Zea mays LOC100274264, Malate dehydrogenase

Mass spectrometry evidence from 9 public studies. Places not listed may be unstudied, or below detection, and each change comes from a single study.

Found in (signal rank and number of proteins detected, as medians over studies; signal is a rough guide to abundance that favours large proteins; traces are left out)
- leaf: rank 190 of 1500 (3 studies, 65 to 250)
- root (Zea mays with Herbaspirillum seropedicae): rank 170 of 1000 (1 study)
- embryo: rank 250 of 1700 (1 study)
- leaf (Zea mays with Bipolaris maydis): rank 170 of 680 (1 study)
- callus: rank 430 of 1400 (1 study)
- root: rank 430 of 1000 (3 studies, 77 to 500)

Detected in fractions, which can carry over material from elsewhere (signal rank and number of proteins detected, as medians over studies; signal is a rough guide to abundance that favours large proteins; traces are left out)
- leaf, depleted of abundant proteins: rank 56 of 2100 (1 study)
- root apoplast, apoplastic fluid: rank 190 of 1200 (1 study)

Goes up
- PEG osmotic stress vs control in tolerant line, in leaves of popcorn maize seedlings of the osmotic-tolerant inbred line 1824-2: quantified only in Tolerant PEG (n=3)

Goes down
- callus induced from mature embryo (one month) vs mature embryo, in callus induced in culture from mature zygotic embryos of maize Tuxpeño VS-535 vs mature zygotic embryos of maize Tuxpeño VS-535: 1.8x (n=3)
- PEG osmotic stress vs control in sensitive line, in leaves of popcorn maize seedlings of the osmotic-sensitive inbred line 1877-3: 1.9x (n=3)
- low nitrogen (10% N) vs high nitrogen (100% N), in roots of popcorn inbred line L80 (low nitrogen use efficiency) at V6 stage: 2.6x (n=3)